# Caenorhabditis elegans CELE_DH11.2, F-box domain-containing protein

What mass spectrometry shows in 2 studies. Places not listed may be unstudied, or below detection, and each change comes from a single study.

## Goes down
- UV-B (60 mJ/cm2, 6 h) vs mock treatment [whole L1 larvae of Caenorhabditis elegans (wild type N2)]: 1.9x (n=5)
- UV-B (60 mJ/cm2, 6 h) vs mock treatment [whole L1 larvae of Caenorhabditis elegans lin-52(n771) mutants]: 3.4x (n=5)

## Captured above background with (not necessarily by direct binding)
- Sip1 pull-down vs pre-immune serum control, at 20 °C [antiserum co-immunoprecipitations from lysate of mixed-stage Caenorhabditis elegans worms]: quantified only in Sip1 20 °C (n=3)